**PC 50:6**

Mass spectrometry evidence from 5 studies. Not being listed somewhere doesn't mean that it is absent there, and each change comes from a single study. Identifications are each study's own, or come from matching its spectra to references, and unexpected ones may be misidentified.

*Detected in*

* retina (Mus musculus) | 3 studies
* eye (Mus musculus) | 1 study
* supraspinatus muscle (Rattus norvegicus) | 1 study